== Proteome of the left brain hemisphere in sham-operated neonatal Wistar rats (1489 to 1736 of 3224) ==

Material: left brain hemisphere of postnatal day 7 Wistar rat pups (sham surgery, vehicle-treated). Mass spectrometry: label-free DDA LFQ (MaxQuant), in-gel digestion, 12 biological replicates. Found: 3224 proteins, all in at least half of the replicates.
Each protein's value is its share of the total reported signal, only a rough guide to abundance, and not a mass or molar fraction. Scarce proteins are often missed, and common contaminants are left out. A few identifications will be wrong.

Enoyl-CoA delta isomerase 2 (Eci2): 73 ppm; ras GTPase-activating protein-binding protein 1 isoform X1 (XP_038941049.1): 73 ppm; RNA-binding protein EWS (NP_001020803.2): 73 ppm; Serine/threonine-protein phosphatase 2A 56 kDa regulatory subunit beta isoform (Ppp2r5b): 73 ppm; FERM domain-containing protein 4A isoform X6 (XP_038951719.1): 73 ppm; Sodium channel protein type 2 subunit alpha (Scn2a): 73 ppm; long-chain fatty acid transport protein 1 isoform X1 (XP_038950805.1): 73 ppm; TBC1 domain family member 10B (NP_001102391.1): 73 ppm; Host cell factor 1 (Hcfc1): 73 ppm; disco-interacting protein 2 homolog C isoform X6 (XP_017456057.1): 73 ppm; brefeldin A-inhibited guanine nucleotide-exchange protein 3 isoform X2 (XP_038954733.1): 72 ppm; Sec1 family domain-containing protein 1 (Scfd1): 72 ppm; U1 small nuclear ribonucleoprotein 70 kDa isoform X1 (XP_006229163.1): 72 ppm; AFG3-like protein 2 (NP_001128336.1): 72 ppm; RNA-binding protein 25 (XP_003750818.2): 72 ppm; actin-binding LIM protein 1 isoform X30 (XP_038966236.1): 72 ppm.
RNA transcription, translation and transport factor protein isoform X1 (XP_038949151.1): 72 ppm; ral GTPase-activating protein subunit beta isoform X8 (XP_006235483.2): 72 ppm; Dynamin-2 (Dnm2): 72 ppm; Very long-chain specific acyl-CoA dehydrogenase, mitochondrial (Acadvl): 72 ppm; thioredoxin-related transmembrane protein 1 precursor (NP_001019971.1): 72 ppm; soluble lamin-associated protein of 75 kDa isoform X2 (XP_038959401.1): 72 ppm; Gamma-aminobutyric acid receptor subunit beta-3 (Gabrb3): 72 ppm; General transcription factor II-I (Gtf2i): 72 ppm; MAP7 domain-containing protein 1 (Map7d1): 71 ppm; Large ribosomal subunit protein uL29 (Rpl35): 71 ppm; Syntaxin-binding protein 5 (Stxbp5): 71 ppm; phosphoenolpyruvate carboxykinase (NP_001101847.2): 71 ppm; manganese-transporting ATPase 13A1 (NP_001099549.2): 71 ppm; filamin-B (NP_001100758.1): 71 ppm; Dual specificity calcium/calmodulin-dependent 3',5'-cyclic nucleotide phosphodiesterase 1B (Pde1b): 71 ppm; E3 ubiquitin-protein ligase NEDD4-like isoform X8 (XP_038952607.1): 70 ppm.
Glutathione S-transferase Mu 5 (Gstm5): 70 ppm; RNA-binding protein 39 isoform X1 (XP_006235393.1): 70 ppm; C-Jun-amino-terminal kinase-interacting protein 3 isoform X7 (XP_006246020.1): 70 ppm; Vesicle-trafficking protein SEC22b (Sec22b): 70 ppm; Guanine nucleotide-binding protein-like 1 (Gnl1): 70 ppm; Toll-interacting protein (Tollip): 70 ppm; ATP-dependent RNA helicase DDX3Y (NP_001161137.2): 70 ppm; Thioredoxin-related transmembrane protein 2 (Tmx2): 70 ppm; nudC domain-containing protein 3 isoform X1 (XP_038947459.1): 70 ppm; Sterol carrier protein 2 (Scp2): 70 ppm; Tyrosine-protein kinase CSK (Csk): 70 ppm; Brefeldin A-inhibited guanine nucleotide-exchange protein 1 (Arfgef1): 70 ppm; calcium-binding protein 39 isoform X1 (XP_006245437.1): 70 ppm; Guanine nucleotide-binding protein subunit alpha-13 (Gna13): 70 ppm; Glypican-1 (Gpc1): 69 ppm; Carnitine O-palmitoyltransferase 1, liver isoform (Cpt1a): 69 ppm.
disheveled-associated activator of morphogenesis 1 isoform X2 (XP_038968193.1): 69 ppm; ATP synthase F(0) complex subunit g, mitochondrial (Atp5mg): 69 ppm; tenascin precursor (NP_446313.1): 69 ppm; Monocarboxylate transporter 1 (Slc16a1): 69 ppm; Apolipoprotein A-IV (Apoa4): 69 ppm; Coronin-7 (Coro7): 68 ppm; Guanine nucleotide-binding protein G(i) subunit alpha-3 (Gnai3): 68 ppm; Mesoderm-specific transcript homolog protein (Mest): 68 ppm; Oxidation resistance protein 1 (Oxr1): 68 ppm; mitogen-activated protein kinase kinase kinase kinase 4 isoform X11 (XP_008765229.2): 68 ppm; Elongin-B (Elob): 68 ppm; ATP-dependent RNA helicase DDX42 isoform X1 (XP_006247659.1): 68 ppm; cAMP and cAMP-inhibited cGMP 3',5'-cyclic phosphodiesterase 10A (Pde10a): 68 ppm; dolichyl-diphosphooligosaccharide--protein glycosyltransferase subunit STT3B (NP_001164010.1): 68 ppm; NEDD8-conjugating enzyme Ubc12 (NP_001101941.1): 68 ppm; eukaryotic translation initiation factor 3 subunit M isoform X1 (XP_038960460.1): 68 ppm.
Biliverdin reductase A (Blvra): 68 ppm; huntingtin isoform X4 (XP_008768496.1): 68 ppm; Asparagine synthetase [glutamine-hydrolyzing] (Asns): 68 ppm; lethal(2) giant larvae protein homolog 1 isoform X1 (XP_006246581.1): 67 ppm; Sideroflexin-5 (Sfxn5): 67 ppm; Methylcrotonoyl-CoA carboxylase beta chain, mitochondrial (Mccc2): 67 ppm; Echinoderm microtubule-associated protein-like 2 (Eml2): 67 ppm; Formin-binding protein 1-like (Fnbp1l): 67 ppm; Lysosomal alpha-glucosidase (Gaa): 67 ppm; serine/threonine-protein kinase MRCK alpha isoform X1 (XP_038946162.1): 67 ppm; Mitogen-activated protein kinase 10 (Mapk10): 67 ppm; Delta(3,5)-Delta(2,4)-dienoyl-CoA isomerase, mitochondrial (Ech1): 67 ppm; Pre-B-cell leukemia transcription factor-interacting protein 1 (Pbxip1): 67 ppm; nucleolysin TIAR isoform X1 (XP_006230372.1): 67 ppm; transmembrane 9 superfamily member 3 (XP_006231475.1): 67 ppm; Protein VAC14 homolog (Vac14): 67 ppm.
striatin-interacting protein 1 (XP_342312.7): 67 ppm; Acetoacetyl-CoA synthetase (Aacs): 66 ppm; C-Jun-amino-terminal kinase-interacting protein 4 isoform X8 (XP_006247209.1): 66 ppm; Vesicular glutamate transporter 1 (Slc17a7): 66 ppm; ras-related protein Rab-5B isoform X1 (XP_038934476.1): 66 ppm; Mannose-6-phosphate isomerase (Mpi): 66 ppm; WD repeat-containing protein 48 (NP_001129367.1): 66 ppm; rho GTPase-activating protein 23 isoform X6 (XP_038943650.1): 66 ppm; neural cell adhesion molecule 1 isoform X6 (XP_006243050.1): 66 ppm; lymphocyte antigen 6 complex, locus H isoform X2 (XP_038934733.1): 66 ppm; tyrosine-protein phosphatase non-receptor type 23 (NP_476552.2): 65 ppm; seizure 6-like protein precursor (NP_001128010.1): 65 ppm; Adenomatous polyposis coli protein (Apc): 65 ppm; Amine oxidase [flavin-containing] B (Maob): 65 ppm; Thyroid hormone receptor-associated protein 3 (Thrap3): 65 ppm; calcium-transporting ATPase type 2C member 1 isoform X6 (XP_038936664.1): 65 ppm.
60S ribosomal protein L13a (NP_775462.2): 65 ppm; SRSF protein kinase 2 (NP_001100045.1): 65 ppm; electron transfer flavoprotein-ubiquinone oxidoreductase, mitochondrial precursor (NP_942037.2): 65 ppm; serine/threonine-protein phosphatase 2A 56 kDa regulatory subunit gamma isoform isoform X4 (XP_008763183.1): 64 ppm; Histone-arginine methyltransferase CARM1 (Carm1): 64 ppm; Transmembrane 9 superfamily member 4 (Tm9sf4): 64 ppm; Lysosome membrane protein 2 (Scarb2): 64 ppm; metallo-beta-lactamase domain-containing protein 2 (NP_001102404.1): 64 ppm; ATP-dependent RNA helicase DDX19B isoform X1 (XP_008770756.1): 64 ppm; flavin reductase (NADPH) (NP_001099706.1): 63 ppm; GTP-binding protein SAR1a isoform X1 (XP_006256513.1): 63 ppm; Inactive hydroxysteroid dehydrogenase-like protein 1 (Hsdl1): 63 ppm; Poly [ADP-ribose] polymerase 1 (Parp1): 63 ppm; rab11 family-interacting protein 5 isoform X1 (XP_038964650.1): 63 ppm; cytochrome c oxidase subunit 6B1 isoform X1 (XP_006228857.1): 63 ppm; ERC protein 2 isoform X3 (XP_038950158.1): 63 ppm.
Microtubule-associated serine/threonine-protein kinase 1 (Mast1): 63 ppm; Large ribosomal subunit protein eL31 (Rpl31): 63 ppm; lamin-B2 (NP_001292164.1): 63 ppm; mRNA cap guanine-N(7) methyltransferase (Rnmt): 63 ppm; Agrin (Agrn): 63 ppm; spermatid perinuclear RNA-binding protein isoform X2 (XP_008759999.1): 63 ppm; Protein lin-7 homolog C (Lin7c): 63 ppm; Hyaluronan and proteoglycan link protein 1 (Hapln1): 62 ppm; bcl-2-associated transcription factor 1 isoform X2 (XP_038961395.1): 62 ppm; Methylosome protein WDR77 (Wdr77): 62 ppm; S-phase kinase-associated protein 1 (Skp1): 62 ppm; Ubiquitin-like modifier-activating enzyme 5 (Uba5): 62 ppm; protein NipSnap homolog 2 isoform X1 (XP_006249342.1): 62 ppm; core histone macro-H2A.2 (NP_001129279.1): 62 ppm; Histone-binding protein RBBP7 (Rbbp7): 62 ppm; E3 ubiquitin-protein ligase HECTD1 isoform X5 (XP_017449931.1): 62 ppm.
receptor-type tyrosine-protein phosphatase F isoform X20 (XP_038966102.1): 62 ppm; guanine nucleotide-binding protein G(I)/G(S)/G(O) subunit gamma-2 isoform X1 (XP_038949610.1): 62 ppm; ankyrin repeat and MYND domain-containing protein 2 (NP_001101489.1): 62 ppm; Phosphatidylinositol-3-phosphatase SAC1 (Sacm1l): 61 ppm; Coiled-coil and C2 domain-containing protein 1A (Cc2d1a): 61 ppm; Alpha-mannosidase 2C1 (Man2c1): 61 ppm; Rab GTPase-binding effector protein 1 (Rabep1): 61 ppm; ubiquitin carboxyl-terminal hydrolase 47 (NP_001101012.2): 61 ppm; Vacuolar protein sorting-associated protein 4A (Vps4a): 61 ppm; STE20/SPS1-related proline-alanine-rich protein kinase (Stk39): 61 ppm; COP9 signalosome complex subunit 6 (NP_001100599.1): 61 ppm; Nucleobindin-1 (Nucb1): 61 ppm; Gamma-aminobutyric acid type B receptor subunit 2 (Gabbr2): 61 ppm; DNA topoisomerase 1 (Top1): 60 ppm; Vacuolar protein sorting-associated protein 29 (Vps29): 60 ppm; Small ribosomal subunit protein uS12 (Rps23): 60 ppm.
AP-3 complex subunit mu-1 isoform X1 (XP_006251692.1): 60 ppm; nesprin-1 isoform X6 (XP_038957426.1): 59 ppm, seen in 11 of 12; Sortilin (Sort1): 59 ppm; serine/threonine-protein kinase OSR1 (NP_001101664.1): 59 ppm; Transthyretin (Ttr): 59 ppm; GDP-L-fucose synthase isoform a (NP_001120927.1): 59 ppm; bifunctional 3-phosphoadenosine 5-phosphosulfate synthase 1 isoform X1 (XP_038958025.1): 59 ppm; Lysosome-associated membrane glycoprotein 1 (Lamp1): 59 ppm; Leucine-rich repeat protein SHOC-2 (Shoc2): 59 ppm; ubiquitin-conjugating enzyme E2 variant 1 (XP_003751372.1): 58 ppm; polyadenylate-binding protein-interacting protein 1 isoform X2 (XP_008759001.1): 58 ppm; ubiquitin carboxyl-terminal hydrolase 24 (NP_001258135.1): 58 ppm; ADP-ribosylation factor-like protein 8A (NP_001102541.1): 58 ppm; sorting nexin-4 (NP_001121022.1): 58 ppm; Protein phosphatase 1B (Ppm1b): 58 ppm; GPI-anchor transamidase component PIGS (Pigs): 58 ppm.
cytosolic carboxypeptidase 1 (NP_001099570.1): 58 ppm; Actin filament-associated protein 1 (Afap1): 58 ppm; Cortactin-binding protein 2 (Cttnbp2): 58 ppm; protein tweety homolog 3 isoform X4 (XP_038945310.1): 58 ppm; Carbonic anhydrase 1 (Ca1): 58 ppm; Ras-related protein Rab-3C (Rab3c): 58 ppm; engulfment and cell motility protein 2 isoform X1 (XP_006235661.1): 58 ppm; vacuolar protein sorting-associated protein 11 homolog isoform X1 (XP_006242999.1): 58 ppm; plexin-C1 isoform X2 (XP_038936028.1): 57 ppm; D-dopachrome decarboxylase (Ddt): 57 ppm; Cytochrome b5 type B (Cyb5b): 57 ppm; ras-associated and pleckstrin homology domains-containing protein 1 (NP_001102268.2): 57 ppm; selenocysteine-specific elongation factor isoform X1 (XP_006236926.1): 57 ppm; Aflatoxin B1 aldehyde reductase member 2 (Akr7a2): 57 ppm; ras-related protein Rab-1B (NP_001103449.1): 57 ppm; oxysterol-binding protein 1 (NP_001102397.1): 57 ppm.
Plexin-A3 (Plxna3): 57 ppm; Outer mitochondrial transmembrane helix translocase (Atad1): 57 ppm; NAD(P) transhydrogenase, mitochondrial isoform X2 (XP_008758996.1): 57 ppm; ataxin-2 isoform X12 (XP_038946081.1): 57 ppm; NADH dehydrogenase [ubiquinone] 1 alpha subcomplex subunit 13-like (XP_038936509.1): 57 ppm; protein flightless-1 homolog isoform X1 (XP_006246530.1): 57 ppm; DnaJ homolog subfamily B member 11 (Dnajb11): 56 ppm; charged multivesicular body protein 7 (NP_001102342.1): 56 ppm; Omega-amidase NIT2 (Nit2): 56 ppm; guanylate cyclase soluble subunit alpha-1 isoform X1 (XP_017446500.1): 56 ppm; Rho family-interacting cell polarization regulator 1 (Ripor1): 56 ppm; nuclear mitotic apparatus protein 1 isoform X4 (XP_038969285.1): 56 ppm; RNA-binding protein Nova-1 (NP_001094011.1): 56 ppm; Vacuolar protein sorting-associated protein 33B (Vps33b): 56 ppm; Fatty-acid amide hydrolase 1 (Faah): 56 ppm; Mitogen-activated protein kinase 8 (Mapk8): 56 ppm.
Apolipoprotein A-I (Apoa1): 56 ppm; endoplasmic reticulum-Golgi intermediate compartment protein 1 isoform X3 (XP_038943055.1): 56 ppm; clustered mitochondria protein homolog (NP_001292142.1): 56 ppm; Casein kinase I isoform delta (Csnk1d): 56 ppm; Eukaryotic translation initiation factor 4E (Eif4e): 56 ppm; Numb-like protein (Numbl): 56 ppm; F-box/LRR-repeat protein 16 (Fbxl16): 56 ppm; V-type proton ATPase subunit G 2 (NP_997655.1): 55 ppm; Deaminated glutathione amidase (Nit1): 55 ppm; rho guanine nucleotide exchange factor 12 isoform X2 (XP_038937785.1): 55 ppm; ubiquitin-like modifier-activating enzyme 6 (NP_001100683.1): 55 ppm; Complexin-2 (Cplx2): 55 ppm, seen in 10 of 12; kinesin-associated protein 3 (NP_001099434.1): 55 ppm; ran-binding protein 6 (NP_001101054.1): 55 ppm; Sorting and assembly machinery component 50 homolog (Samm50): 55 ppm; COP9 signalosome complex subunit 5 (NP_001020866.1): 55 ppm.
SH2B adapter protein 1 (Sh2b1): 55 ppm, seen in 8 of 12; Disks large homolog 1 (Dlg1): 55 ppm; U2 snRNP-associated SURP motif-containing protein isoform X5 (XP_038938488.1): 54 ppm; Transmembrane 9 superfamily member 2 (Tm9sf2): 54 ppm; guanylate kinase isoform X2 (XP_006246545.1): 54 ppm; Proteasome activator complex subunit 2 (Psme2): 54 ppm; Translation initiation factor eIF2B subunit gamma (Eif2b3): 54 ppm; glycogen phosphorylase, muscle form (NP_036770.1): 54 ppm; ubiquitin-protein ligase E3C isoform X1 (XP_038964472.1): 54 ppm; dnaJ homolog subfamily A member 3, mitochondrial isoform 1 (NP_001033684.1): 54 ppm; LUC7-like 2 pre-mRNA splicing factor isoform X4 (XP_006236383.1): 54 ppm; Epidermal growth factor receptor kinase substrate 8 (Eps8): 54 ppm; myosin light polypeptide 6 (NP_001102954.1): 54 ppm; Sodium/potassium/calcium exchanger 2 (Slc24a2): 54 ppm; proline-rich protein 36 (XP_038945834.1): 54 ppm, seen in 11 of 12; Arf-GAP domain and FG repeat-containing protein 1 (Agfg1): 53 ppm.
dnaJ homolog subfamily C member 13 (NP_001102246.2): 53 ppm; Methyl-CpG-binding protein 2 (Mecp2): 53 ppm; Protein CDV3 homolog (Cdv3): 53 ppm; Glia-derived nexin (Serpine2): 53 ppm; Syndecan-3 (Sdc3): 53 ppm, seen in 10 of 12; Gamma-aminobutyric acid receptor subunit alpha-1 (Gabra1): 53 ppm; ADP-ribosylation factor 1 (Arf1): 53 ppm; Neurocalcin-delta (Ncald): 53 ppm; ATP synthase F(0) complex subunit f, mitochondrial (Atp5mf): 53 ppm; Serine/threonine-protein kinase TAO2 (Taok2): 53 ppm; ELAV-like protein 3 (NP_758827.1): 53 ppm; Chloride intracellular channel protein 4 (Clic4): 53 ppm, seen in 11 of 12; oxysterol-binding protein-related protein 8 isoform X2 (XP_038935048.1): 52 ppm; Hepatoma-derived growth factor (Hdgf): 52 ppm; F-actin-capping protein subunit alpha-1 (Capza1): 52 ppm; SH3 domain-binding glutamic acid-rich-like protein 3 (Sh3bgrl3): 52 ppm.
Sphingomyelin phosphodiesterase 3 (Smpd3): 52 ppm; mitochondrial carrier homolog 1 isoform X1 (XP_006256246.1): 52 ppm; 5'-nucleotidase domain-containing protein 2 (Nt5dc2): 52 ppm; calumenin isoform a precursor (NP_071980.2): 52 ppm; Regulating synaptic membrane exocytosis protein 1 (Rims1): 52 ppm; Neurabin-1 (Ppp1r9a): 52 ppm; apoptotic chromatin condensation inducer in the nucleus isoform X6 (XP_006252024.1): 52 ppm; Methionine adenosyltransferase 2 subunit beta (Mat2b): 52 ppm.